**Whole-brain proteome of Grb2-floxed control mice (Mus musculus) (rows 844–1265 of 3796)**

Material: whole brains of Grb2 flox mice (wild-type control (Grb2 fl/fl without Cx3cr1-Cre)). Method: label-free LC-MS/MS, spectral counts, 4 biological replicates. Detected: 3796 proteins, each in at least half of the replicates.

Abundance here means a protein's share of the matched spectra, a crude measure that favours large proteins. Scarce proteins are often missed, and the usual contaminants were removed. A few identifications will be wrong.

844. Ptk2b, Protein-tyrosine kinase 2-beta: 0.03%
845. Ahcy, Adenosylhomocysteinase: 0.03%
846. Uchl3, Ubiquitin carboxyl-terminal hydrolase isozyme L3: 0.03%
847. Ap3m2, AP-3 complex subunit mu-2: 0.03%
848. Septin9, Septin-9: 0.03%
849. Rpl10a, Large ribosomal subunit protein uL1: 0.03%
850. Dnpep, Aspartyl aminopeptidase: 0.03%
851. Glg1, Golgi apparatus protein 1: 0.03%
852. Myl6, Myosin light polypeptide 6: 0.03%
853. Fkbp8, Peptidyl-prolyl cis-trans isomerase FKBP8: 0.03%
854. Arhgef7, Rho guanine nucleotide exchange factor 7: 0.03%
855. Mars1, Methionine--tRNA ligase, cytoplasmic: 0.03%
856. Adss2, Adenylosuccinate synthetase isozyme 2: 0.029%
857. Abhd12, Lysophosphatidylserine lipase ABHD12: 0.029%
858. Rabgap1, Rab GTPase-activating protein 1: 0.029%
859. Nlgn3, Neuroligin-3: 0.029%
860. Nln, Neurolysin, mitochondrial: 0.029%
861. Hsd17b12, Very-long-chain 3-oxoacyl-CoA reductase: 0.029%
862. Paics, Bifunctional phosphoribosylaminoimidazole carboxylase/phosphoribosylaminoimidazole succinocarboxamide synthetase: 0.029%
863. Cdc37, Hsp90 co-chaperone Cdc37: 0.029%
864. Gnaz, Guanine nucleotide-binding protein G(z) subunit alpha: 0.029%
865. Nmt1, Glycylpeptide N-tetradecanoyltransferase 1: 0.029%
866. Cul2, Cullin-2: 0.029%
867. Pccb, Propionyl-CoA carboxylase beta chain, mitochondrial: 0.028%
868. Ddx6, Probable ATP-dependent RNA helicase DDX6: 0.028%
869. Echs1, Enoyl-CoA hydratase, mitochondrial: 0.028%
870. Rpl18a, Large ribosomal subunit protein eL20: 0.028%
871. Clip1, CAP-Gly domain-containing linker protein 1: 0.028%
872. Atcay, Caytaxin: 0.028%
873. Sec23a, Protein transport protein Sec23A: 0.028%
874. Cyria, CYFIP-related Rac1 interactor A: 0.028%
875. Armc6, Armadillo repeat-containing protein 6: 0.028%
876. Adk, Adenosine kinase: 0.028%
877. Slc2a3, Solute carrier family 2, facilitated glucose transporter member 3: 0.028%
878. Fkbp1a, Peptidyl-prolyl cis-trans isomerase FKBP1A: 0.028%
879. Ctsd, Cathepsin D: 0.028%
880. Txnl1, Thioredoxin-like protein 1: 0.028%
881. Nras, GTPase NRas: 0.028%
882. Cep170b, Centrosomal protein of 170 kDa protein B: 0.028%
883. Sae1, SUMO-activating enzyme subunit 1: 0.028%
884. Fbxl16, F-box/LRR-repeat protein 16: 0.028%
885. Camkk2, Calcium/calmodulin-dependent protein kinase kinase 2: 0.028%
886. Stk39, STE20/SPS1-related proline-alanine-rich protein kinase: 0.028%
887. Bpnt1, 3'(2'),5'-bisphosphate nucleotidase 1: 0.028%
888. Osbpl1a, Oxysterol-binding protein-related protein 1: 0.028%
889. Nherf1, Na(+)/H(+) exchange regulatory cofactor NHE-RF1: 0.028%
890. Grb2, Growth factor receptor-bound protein 2: 0.028%
891. Dst, Dystonin: 0.028%
892. Hgs, Hepatocyte growth factor-regulated tyrosine kinase substrate: 0.028%
893. Tppp, Tubulin polymerization-promoting protein: 0.028%
894. Rab3b, Ras-related protein Rab-3B: 0.028%
895. Cnrip1, CB1 cannabinoid receptor-interacting protein 1: 0.028%
896. Ctnnd1, Catenin delta-1: 0.028%
897. Rgs7, Regulator of G-protein signaling 7: 0.028%
898. Atp6v1g2, V-type proton ATPase subunit G 2: 0.028%
899. Napa, Alpha-soluble NSF attachment protein: 0.028%
900. Akt3, RAC-gamma serine/threonine-protein kinase: 0.028%
901. Ptges3, Prostaglandin E synthase 3: 0.028%
902. Mapk8ip3, C-Jun-amino-terminal kinase-interacting protein 3: 0.028%
903. Rabep1, Rab GTPase-binding effector protein 1: 0.028%
904. Dpp10, Inactive dipeptidyl peptidase 10: 0.028%
905. Prepl, Prolyl endopeptidase-like: 0.027%
906. Vdac3, Non-selective voltage-gated ion channel VDAC3: 0.027%
907. Hapln1, Hyaluronan and proteoglycan link protein 1: 0.027%
908. Hook3, Protein Hook homolog 3: 0.027%
909. Eftud2, 116 kDa U5 small nuclear ribonucleoprotein component: 0.027%
910. Neo1, Neogenin: 0.027%
911. Ipo4, Importin-4: 0.027%
912. Twf2, Twinfilin-2: 0.027%
913. Srsf2, Serine/arginine-rich splicing factor 2: 0.027%
914. Nrdc, Nardilysin: 0.027%
915. Pcmt1, Protein-L-isoaspartate(D-aspartate) O-methyltransferase: 0.027%
916. Epn1, Epsin-1: 0.027%
917. Zc2hc1a, Zinc finger C2HC domain-containing protein 1A: 0.027%
918. Calu, Calumenin: 0.027%
919. Rbmxl1, RNA binding motif protein, X-linked-like-1: 0.027%
920. Gart, Trifunctional purine biosynthetic protein adenosine-3: 0.027%
921. Aifm1, Apoptosis-inducing factor 1, mitochondrial: 0.027%
922. Cnksr2, Connector enhancer of kinase suppressor of ras 2: 0.027%
923. Prmt1, Protein arginine N-methyltransferase 1: 0.027%
924. Apoe, Apolipoprotein E: 0.027%
925. Lrrc47, Leucine-rich repeat-containing protein 47: 0.027%
926. Fkbp3, Peptidyl-prolyl cis-trans isomerase FKBP3: 0.027%
927. Sncb, Beta-synuclein: 0.027%
928. Uba2, SUMO-activating enzyme subunit 2: 0.027%
929. Ipo9, Importin-9: 0.027%
930. Slc17a6, Vesicular glutamate transporter 2: 0.027%
931. Drg2, Developmentally-regulated GTP-binding protein 2: 0.027%
932. Pgam5, Serine/threonine-protein phosphatase PGAM5, mitochondrial: 0.027%
933. Tecr, Very-long-chain enoyl-CoA reductase: 0.027%
934. Atp1b2, Sodium/potassium-transporting ATPase subunit beta-2: 0.027%
935. Hnrnpll, Heterogeneous nuclear ribonucleoprotein L-like: 0.027%
936. Pin1, Peptidyl-prolyl cis-trans isomerase NIMA-interacting 1: 0.027%
937. Inpp1, Inositol polyphosphate 1-phosphatase: 0.027%
938. Tmpo, Lamina-associated polypeptide 2, isoforms beta/delta/epsilon/gamma: 0.027%
939. Gsto1, Glutathione S-transferase omega-1: 0.027%
940. Gnl1, Guanine nucleotide-binding protein-like 1: 0.027%
941. Cotl1, Coactosin-like protein: 0.027%
942. Glrx3, Glutaredoxin-3: 0.027%
943. Cspg5, Chondroitin sulfate proteoglycan 5: 0.027%
944. Rpl23, Large ribosomal subunit protein uL14: 0.027%
945. Klc2, Kinesin light chain 2: 0.027%
946. Arf5, ADP-ribosylation factor 5: 0.027%
947. Tpr, Nucleoprotein TPR: 0.027%
948. Naca, Nascent polypeptide-associated complex subunit alpha: 0.027%
949. Rpl15, Large ribosomal subunit protein eL15: 0.027%
950. Brsk1, Serine/threonine-protein kinase BRSK1: 0.027%
951. Hexb, Beta-hexosaminidase subunit beta: 0.027%
952. Dnajc5, DnaJ homolog subfamily C member 5: 0.027%
953. Dmtn, Dematin: 0.027%
954. Snx6, Sorting nexin-6: 0.027%
955. Mfn2, Mitofusin-2: 0.027%
956. Coro1a, Coronin-1A: 0.027%
957. Eif2s1, Eukaryotic translation initiation factor 2 subunit 1: 0.027%
958. Clta, Clathrin light chain A: 0.027%
959. Sf3b1, Splicing factor 3B subunit 1: 0.027%
960. Irgq, Immunity-related GTPase family Q protein: 0.026%
961. Impact, Protein IMPACT: 0.026%
962. Pitpnm2, Membrane-associated phosphatidylinositol transfer protein 2: 0.026%
963. Acox1, Peroxisomal acyl-coenzyme A oxidase 1: 0.026%
964. Dusp3, Dual specificity protein phosphatase 3: 0.026%
965. Syngr3, Synaptogyrin-3: 0.026%
966. Wdr37, WD repeat-containing protein 37: 0.026%
967. Cyp46a1, Cholesterol 24-hydroxylase: 0.026%
968. Cdipt, CDP-diacylglycerol--inositol 3-phosphatidyltransferase: 0.026%
969. Eif3e, Eukaryotic translation initiation factor 3 subunit E: 0.026%
970. Prex1, Phosphatidylinositol 3,4,5-trisphosphate-dependent Rac exchanger 1 protein: 0.026%
971. Osbp, Oxysterol-binding protein 1: 0.026%
972. Tanc2, Protein TANC2: 0.026%
973. Dync1li2, Cytoplasmic dynein 1 light intermediate chain 2: 0.026%
974. Iars2, Isoleucine--tRNA ligase, mitochondrial: 0.026%
975. Pcyox1, Prenylcysteine oxidase 1: 0.026%
976. Rpl9, Large ribosomal subunit protein uL6: 0.026%
977. Nedd4, E3 ubiquitin-protein ligase NEDD4: 0.026%
978. Wars1, Tryptophan--tRNA ligase, cytoplasmic: 0.026%
979. Cyc1, Cytochrome c1, heme protein, mitochondrial: 0.026%
980. Rps16, Small ribosomal subunit protein uS9: 0.026%
981. Vps53, Vacuolar protein sorting-associated protein 53 homolog: 0.026%
982. Mapk8, Mitogen-activated protein kinase 8: 0.026%
983. Btbd8, BTB/POZ domain-containing protein 8: 0.026%
984. Dclk2, Serine/threonine-protein kinase DCLK2: 0.026%
985. Cat, Catalase: 0.026%
986. Cul1, Cullin-1: 0.025%
987. Rab35, Ras-related protein Rab-35: 0.025%
988. Elmo2, Engulfment and cell motility protein 2: 0.025%
989. Xpo7, Exportin-7: 0.025%
990. Slc27a4, Long-chain fatty acid transport protein 4: 0.025%
991. Lrpap1, Alpha-2-macroglobulin receptor-associated protein: 0.025%
992. Eif5, Eukaryotic translation initiation factor 5: 0.025%
993. Unc13a, Protein unc-13 homolog A: 0.025%
994. Hsd17b10, 3-hydroxyacyl-CoA dehydrogenase type-2: 0.025%
995. Celf2, CUGBP Elav-like family member 2: 0.025%
996. Stx12, Syntaxin-12: 0.025%
997. Gspt1, Eukaryotic peptide chain release factor GTP-binding subunit ERF3A: 0.025%
998. Camsap2, Calmodulin-regulated spectrin-associated protein 2: 0.025%
999. Hdhd2, Haloacid dehalogenase-like hydrolase domain-containing protein 2: 0.025%
1000. Hcfc1, Host cell factor 1: 0.025%
1001. Ahsa1, Activator of 90 kDa heat shock protein ATPase homolog 1: 0.025%
1002. Ndrg4, Protein NDRG4: 0.025%
1003. Rpl28, Large ribosomal subunit protein eL28: 0.025%
1004. G6pdx, Glucose-6-phosphate 1-dehydrogenase X: 0.025%
1005. Agk, Acylglycerol kinase, mitochondrial: 0.025%
1006. Rapgef2, Rap guanine nucleotide exchange factor 2: 0.025%
1007. Snx4, Sorting nexin-4: 0.025%
1008. Ilf3, Interleukin enhancer-binding factor 3: 0.025%
1009. Septin2, Septin-2: 0.025%
1010. Clu, Clusterin: 0.025%
1011. Sfxn1, Sideroflexin-1: 0.025%
1012. Cdh2, Cadherin-2: 0.025%
1013. Cttnbp2, Cortactin-binding protein 2: 0.025%
1014. Rps6, Small ribosomal subunit protein eS6: 0.025%
1015. Arhgap1, Rho GTPase-activating protein 1: 0.025%
1016. Camk2d, Calcium/calmodulin-dependent protein kinase type II subunit delta: 0.025%
1017. Cisd1, CDGSH iron-sulfur domain-containing protein 1: 0.025%
1018. Camk1d, Calcium/calmodulin-dependent protein kinase type 1D: 0.025%
1019. Hdgf, Hepatoma-derived growth factor: 0.025%
1020. Slk, STE20-like serine/threonine-protein kinase: 0.025%
1021. Rps21, Small ribosomal subunit protein eS21: 0.025%
1022. Rcn2, Reticulocalbin-2: 0.025%
1023. Prkar1a, cAMP-dependent protein kinase type I-alpha regulatory subunit: 0.025%
1024. Rps10, Small ribosomal subunit protein eS10: 0.025%
1025. Sec22b, Vesicle-trafficking protein SEC22b: 0.025%
1026. Ppa2, Inorganic pyrophosphatase 2, mitochondrial: 0.025%
1027. Picalm, Phosphatidylinositol-binding clathrin assembly protein: 0.025%
1028. Kiaa0513, Uncharacterized protein KIAA0513: 0.025%
1029. Prrc2c, Protein PRRC2C: 0.025%
1030. Impa1, Inositol monophosphatase 1: 0.024%
1031. Csrp1, Cysteine and glycine-rich protein 1: 0.024%
1032. Diras2, GTP-binding protein Di-Ras2: 0.024%
1033. Twf1, Twinfilin-1: 0.024%
1034. Elavl2, ELAV-like protein 2: 0.024%
1035. Srp72, Signal recognition particle subunit SRP72: 0.024%
1036. Api5, Apoptosis inhibitor 5: 0.024%
1037. Cplx2, Complexin-2: 0.024%
1038. Ube2l3, Ubiquitin-conjugating enzyme E2 L3: 0.024%
1039. Scn2a, Sodium channel protein type 2 subunit alpha: 0.024%
1040. Prrt2, Proline-rich transmembrane protein 2: 0.024%
1041. Cab39, Calcium-binding protein 39: 0.024%
1042. Vps50, Syndetin: 0.024%
1043. Ide, Insulin-degrading enzyme: 0.024%
1044. Tppp3, Tubulin polymerization-promoting protein family member 3: 0.024%
1045. Ppp6r3, Serine/threonine-protein phosphatase 6 regulatory subunit 3: 0.024%
1046. Map7d2, MAP7 domain-containing protein 2: 0.024%
1047. Ak5, Adenylate kinase isoenzyme 5: 0.024%
1048. Rab3gap1, Rab3 GTPase-activating protein catalytic subunit: 0.024%
1049. Mapk3, Mitogen-activated protein kinase 3: 0.024%
1050. Slc6a17, Sodium-dependent neutral amino acid transporter SLC6A17: 0.024%
1051. Fubp1, Far upstream element-binding protein 1: 0.024%
1052. Eif4h, Eukaryotic translation initiation factor 4H: 0.024%
1053. Adh5, Alcohol dehydrogenase class-3: 0.024%
1054. Ruvbl2, RuvB-like 2: 0.024%
1055. Prpf19, Pre-mRNA-processing factor 19: 0.024%
1056. Mpst, 3-mercaptopyruvate sulfurtransferase: 0.024%
1057. Prxl2a, Peroxiredoxin-like 2A: 0.024%
1058. Cmas, N-acylneuraminate cytidylyltransferase: 0.024%
1059. Rdx, Radixin: 0.024%
1060. Acot1, Acyl-coenzyme A thioesterase 1: 0.024%
1061. Grm3, Metabotropic glutamate receptor 3: 0.024%
1062. Camsap3, Calmodulin-regulated spectrin-associated protein 3: 0.024%
1063. Tnks1bp1, 182 kDa tankyrase-1-binding protein: 0.024%
1064. Crip2, Cysteine-rich protein 2: 0.024%
1065. Gnai1, Guanine nucleotide-binding protein G(i) subunit alpha-1: 0.024%
1066. Gdap1, Ganglioside-induced differentiation-associated protein 1: 0.024%
1067. Bag6, Large proline-rich protein BAG6: 0.024%
1068. Get3, ATPase GET3: 0.024%
1069. Fkbp4, Peptidyl-prolyl cis-trans isomerase FKBP4: 0.024%
1070. Rps18, Small ribosomal subunit protein uS13: 0.024%
1071. Ndufa12, NADH dehydrogenase [ubiquinone] 1 alpha subcomplex subunit 12: 0.024%
1072. Cntnap1, Contactin-associated protein 1: 0.024%
1073. Flot2, Flotillin-2: 0.024%
1074. Bsg, Basigin: 0.024%
1075. Tollip, Toll-interacting protein: 0.024%
1076. Pdhx, Pyruvate dehydrogenase protein X component, mitochondrial: 0.024%
1077. Aldh4a1, Delta-1-pyrroline-5-carboxylate dehydrogenase, mitochondrial: 0.024%
1078. Vps51, Vacuolar protein sorting-associated protein 51 homolog: 0.024%
1079. Sub1, Activated RNA polymerase II transcriptional coactivator p15: 0.024%
1080. Ctbp1, C-terminal-binding protein 1: 0.024%
1081. Agap3, Arf-GAP with GTPase, ANK repeat and PH domain-containing protein 3: 0.024%
1082. FAM120A, Constitutive coactivator of PPAR-gamma-like protein 1: 0.024%
1083. Epha4, Ephrin type-A receptor 4: 0.024%
1084. Sh3gl1, Endophilin-A2: 0.024%
1085. Aimp1, Aminoacyl tRNA synthase complex-interacting multifunctional protein 1: 0.024%
1086. Arfgef3, Brefeldin A-inhibited guanine nucleotide-exchange protein 3: 0.024%
1087. Dgkh, Diacylglycerol kinase eta: 0.023%
1088. Wdfy3, WD repeat and FYVE domain-containing protein 3: 0.023%
1089. Psma2, Proteasome subunit alpha type-2: 0.023%
1090. Por, NADPH--cytochrome P450 reductase: 0.023%
1091. Adprh, ADP-ribosylhydrolase ARH1: 0.023%
1092. Psmd8, 26S proteasome non-ATPase regulatory subunit 8: 0.023%
1093. Dnaja1, DnaJ homolog subfamily A member 1: 0.023%
1094. Dctn4, Dynactin subunit 4: 0.023%
1095. Rpl12, Large ribosomal subunit protein uL11: 0.023%
1096. Vcpip1, Deubiquitinating protein VCPIP1: 0.023%
1097. Atat1, Alpha-tubulin N-acetyltransferase 1: 0.023%
1098. Sf1, Splicing factor 1: 0.023%
1099. Dlg4, Disks large homolog 4: 0.023%
1100. Rpl27, Large ribosomal subunit protein eL27: 0.023%
1101. Qars1, Glutamine--tRNA ligase: 0.023%
1102. Prkar2a, cAMP-dependent protein kinase type II-alpha regulatory subunit: 0.023%
1103. Usp7, Ubiquitin carboxyl-terminal hydrolase 7: 0.023%
1104. Gdap1l1, Ganglioside-induced differentiation-associated protein 1-like 1: 0.023%
1105. Ubqln1, Ubiquilin-1: 0.023%
1106. Nptxr, Neuronal pentraxin receptor: 0.023%
1107. Acsl3, Fatty acid CoA ligase Acsl3: 0.023%
1108. Gnas, Guanine nucleotide-binding protein G(s) subunit alpha isoforms XLas: 0.023%
1109. Ssb, Lupus La protein homolog: 0.023%
1110. Nampt, Nicotinamide phosphoribosyltransferase: 0.023%
1111. Ranbp2, E3 SUMO-protein ligase RanBP2: 0.023%
1112. Lgi1, Leucine-rich glioma-inactivated protein 1: 0.023%
1113. Psma5, Proteasome subunit alpha type-5: 0.023%
1114. Rasgrp2, RAS guanyl-releasing protein 2: 0.023%
1115. Acsf2, Medium-chain acyl-CoA ligase ACSF2, mitochondrial: 0.023%
1116. Anxa7, Annexin A7: 0.023%
1117. Mon2, Protein MON2 homolog: 0.023%
1118. Ppp1r21, Protein phosphatase 1 regulatory subunit 21: 0.023%
1119. Astn1, Astrotactin-1: 0.023%
1120. Mtpn, Myotrophin: 0.023%
1121. Apmap, Adipocyte plasma membrane-associated protein: 0.023%
1122. Scp2, Sterol carrier protein 2: 0.023%
1123. Cops5, COP9 signalosome complex subunit 5: 0.023%
1124. H2bc4, Histone H2B type 1-C/E/G: 0.023%
1125. Ppp2r5e, Serine/threonine-protein phosphatase 2A 56 kDa regulatory subunit epsilon isoform: 0.023%
1126. Septin8, Septin-8: 0.023%
1127. Pgls, 6-phosphogluconolactonase: 0.023%
1128. Abi1, Abl interactor 1: 0.023%
1129. Pspc1, Paraspeckle component 1: 0.023%
1130. Cyb5r3, NADH-cytochrome b5 reductase 3: 0.023%
1131. Hmgcl, Hydroxymethylglutaryl-CoA lyase, mitochondrial: 0.023%
1132. Grk2, Beta-adrenergic receptor kinase 1: 0.023%
1133. Arpc4, Actin-related protein 2/3 complex subunit 4: 0.023%
1134. Hip1, Huntingtin-interacting protein 1: 0.023%
1135. Rab5a, Ras-related protein Rab-5A: 0.023%
1136. Snx3, Sorting nexin-3: 0.023%
1137. Rpl13a, Large ribosomal subunit protein uL13: 0.023%
1138. Wfs1, Wolframin: 0.023%
1139. Caprin1, Caprin-1: 0.023%
1140. Rap1gap2, Rap1 GTPase-activating protein 2: 0.023%
1141. Psmb2, Proteasome subunit beta type-2: 0.023%
1142. Map1s, Microtubule-associated protein 1S: 0.023%
1143. Rogdi, Protein rogdi homolog: 0.023%
1144. Myl12b, Myosin regulatory light chain 12B: 0.023%
1145. Plcl2, Inactive phospholipase C-like protein 2: 0.023%
1146. Phf24, PHD finger protein 24: 0.022%
1147. Arf4, ADP-ribosylation factor 4: 0.022%
1148. Rpl11, Large ribosomal subunit protein uL5: 0.022%
1149. Exoc3, Exocyst complex component 3: 0.022%
1150. Dhrs1, Dehydrogenase/reductase SDR family member 1: 0.022%
1151. Rab1b, Ras-related protein Rab-1B: 0.022%
1152. Cyp51a1, Lanosterol 14-alpha demethylase: 0.022%
1153. Tnpo3, Transportin-3: 0.022%
1154. Sestd1, SEC14 domain and spectrin repeat-containing protein 1: 0.022%
1155. Dnajc13, DnaJ heat shock protein family (Hsp40) member C13: 0.022%
1156. Slc4a10, Sodium-driven chloride bicarbonate exchanger: 0.021%
1157. Oat, Ornithine aminotransferase, mitochondrial: 0.021%
1158. Cyb5b, Cytochrome b5 type B: 0.021%
1159. Eif3j1, Eukaryotic translation initiation factor 3 subunit J-A: 0.021%
1160. Mgll, Monoglyceride lipase: 0.021%
1161. Rps15a, Small ribosomal subunit protein uS8: 0.021%
1162. Eif2s2, Eukaryotic translation initiation factor 2 subunit 2: 0.021%
1163. Msn, Moesin: 0.021%
1164. Eif4e, Eukaryotic translation initiation factor 4E: 0.021%
1165. Gas7, Growth arrest-specific protein 7: 0.021%
1166. Mical3, [F-actin]-monooxygenase MICAL3: 0.021%
1167. Afg3l2, Mitochondrial inner membrane m-AAA protease component AFG3L2: 0.021%
1168. Lingo1, Leucine-rich repeat and immunoglobulin-like domain-containing nogo receptor-interacting protein 1: 0.021%
1169. Sh3bgrl, Adapter Sh3bgrl: 0.021%
1170. Cadm4, Cell adhesion molecule 4: 0.021%
1171. Kif3b, Kinesin-like protein KIF3B: 0.021%
1172. Gmfb, Glia maturation factor beta: 0.021%
1173. Gdpd1, Lysophospholipase D GDPD1: 0.021%
1174. Nova2, RNA-binding protein Nova-2: 0.021%
1175. Pgp, Glycerol-3-phosphate phosphatase: 0.021%
1176. Smap1, Stromal membrane-associated protein 1: 0.021%
1177. Exoc7, Exocyst complex component 7: 0.021%
1178. Cars1, Cysteine--tRNA ligase, cytoplasmic: 0.021%
1179. Gripap1, GRIP1-associated protein 1: 0.021%
1180. Vapb, Vesicle-associated membrane protein-associated protein B: 0.021%
1181. Arhgap35, Rho GTPase-activating protein 35: 0.021%
1182. Vps45, Vacuolar protein sorting-associated protein 45: 0.021%
1183. Mtch2, Mitochondrial carrier homolog 2: 0.021%
1184. Ptpn23, Tyrosine-protein phosphatase non-receptor type 23: 0.021%
1185. Gps1, COP9 signalosome complex subunit 1: 0.021%
1186. Pls3, Plastin-3: 0.021%
1187. Mtcl3, Microtubule cross-linking factor 3: 0.021%
1188. Rims1, Regulating synaptic membrane exocytosis protein 1: 0.021%
1189. Arrb1, Beta-arrestin-1: 0.021%
1190. Birc6, Dual E2 ubiquitin-conjugating enzyme/E3 ubiquitin-protein ligase BIRC6: 0.021%
1191. Auh, Methylglutaconyl-CoA hydratase, mitochondrial: 0.021%
1192. Nptx1, Neuronal pentraxin-1: 0.021%
1193. Rnpep, Aminopeptidase B: 0.021%
1194. Rac1, Ras-related C3 botulinum toxin substrate 1: 0.021%
1195. Rpl8, Large ribosomal subunit protein uL2: 0.021%
1196. Tbc1d24, TBC1 domain family member 24: 0.021%
1197. Ppm1e, Protein phosphatase 1E: 0.021%
1198. Clic4, Chloride intracellular channel protein 4: 0.021%
1199. Hacd3, Very-long-chain (3R)-3-hydroxyacyl-CoA dehydratase 3: 0.021%
1200. Elob, Elongin-B: 0.021%
1201. Gna11, Guanine nucleotide-binding protein subunit alpha-11: 0.021%
1202. Plcg1, 1-phosphatidylinositol 4,5-bisphosphate phosphodiesterase gamma-1: 0.021%
1203. Fhl1, Four and a half LIM domains protein 1: 0.021%
1204. Rps15, Small ribosomal subunit protein uS19: 0.021%
1205. Pdap1, 28 kDa heat- and acid-stable phosphoprotein: 0.021%
1206. Arpc3, Actin-related protein 2/3 complex subunit 3: 0.021%
1207. Eif3i, Eukaryotic translation initiation factor 3 subunit I: 0.021%
1208. Pitpnc1, Cytoplasmic phosphatidylinositol transfer protein 1: 0.021%
1209. Cadm1, Cell adhesion molecule 1: 0.021%
1210. Scamp5, Secretory carrier-associated membrane protein 5: 0.021%
1211. Atad3a, ATPase family AAA domain-containing protein 3A: 0.021%
1212. Sparcl1, SPARC-like protein 1: 0.021%
1213. Pde1a, Dual specificity calcium/calmodulin-dependent 3',5'-cyclic nucleotide phosphodiesterase 1A: 0.021%
1214. Gria1, Glutamate receptor 1: 0.021%
1215. Ppfia2, Liprin-alpha-2: 0.021%
1216. Kcnab2, Voltage-gated potassium channel subunit beta-2: 0.021%
1217. Igsf8, Immunoglobulin superfamily member 8: 0.021%
1218. Rpl18, Large ribosomal subunit protein eL18: 0.021%
1219. Rbm3, RNA-binding protein 3: 0.021%
1220. Timm44, Mitochondrial import inner membrane translocase subunit TIM44: 0.021%
1221. Cnot1, CCR4-NOT transcription complex subunit 1: 0.021%
1222. Khdrbs1, KH domain-containing, RNA-binding, signal transduction-associated protein 1: 0.021%
1223. Serpinb6, Serpin B6: 0.02%
1224. Naxd, ATP-dependent (S)-NAD(P)H-hydrate dehydratase: 0.02%
1225. Nudt3, Diphosphoinositol polyphosphate phosphohydrolase 1: 0.02%
1226. Hnrnpab, Heterogeneous nuclear ribonucleoprotein A/B: 0.02%
1227. Ntm, Neurotrimin: 0.02%
1228. Smarcc2, SWI/SNF complex subunit SMARCC2: 0.02%
1229. U2af2, Splicing factor U2AF 65 kDa subunit: 0.02%
1230. Rpl35a, Large ribosomal subunit protein eL33: 0.02%
1231. Marcksl1, MARCKS-related protein: 0.02%
1232. Grm5, Metabotropic glutamate receptor 5: 0.02%
1233. Ddx17, Probable ATP-dependent RNA helicase DDX17: 0.02%
1234. Rnf14, E3 ubiquitin-protein ligase RNF14: 0.02%
1235. Syn3, Synapsin-3: 0.02%
1236. Ruvbl1, RuvB-like 1: 0.02%
1237. Rps20, Small ribosomal subunit protein uS10: 0.02%
1238. Mt3, Metallothionein-3: 0.02%
1239. Nae1, NEDD8-activating enzyme E1 regulatory subunit: 0.02%
1240. Sec24b, SEC24 homolog B, COPII coat complex component: 0.02%
1241. Wnk2, Serine/threonine-protein kinase WNK2: 0.02%
1242. Sf3b3, Splicing factor 3B subunit 3: 0.02%
1243. Cops3, COP9 signalosome complex subunit 3: 0.02%
1244. Tars3, Threonine--tRNA ligase 2, cytoplasmic: 0.02%
1245. Me3, NADP-dependent malic enzyme, mitochondrial: 0.02%
1246. Sar1b, Small COPII coat GTPase SAR1B: 0.02%
1247. Ppm1a, Protein phosphatase 1A: 0.02%
1248. Dnajb11, DnaJ homolog subfamily B member 11: 0.02%
1249. Ciapin1, Anamorsin: 0.02%
1250. Snph, Syntaphilin: 0.02%
1251. Septin6, Septin-6: 0.02%
1252. Ampd2, AMP deaminase 2: 0.02%
1253. Rab18, Ras-related protein Rab-18: 0.02%
1254. Nos1, Nitric oxide synthase 1: 0.02%
1255. Tecpr1, Tectonin beta-propeller repeat-containing protein 1: 0.02%
1256. Pmm1, Phosphomannomutase 1: 0.02%
1257. Esd, S-formylglutathione hydrolase: 0.02%
1258. Erp29, Endoplasmic reticulum resident protein 29: 0.02%
1259. Pex5l, PEX5-related protein: 0.02%
1260. Atp5mg, ATP synthase F(0) complex subunit g, mitochondrial: 0.02%
1261. Ptpa, Serine/threonine-protein phosphatase 2A activator: 0.02%
1262. Cacybp, Calcyclin-binding protein: 0.02%
1263. Ttc7b, Tetratricopeptide repeat protein 7B: 0.02%
1264. Elp1, Elongator complex protein 1: 0.02%
1265. Rpl13, Large ribosomal subunit protein eL13: 0.02%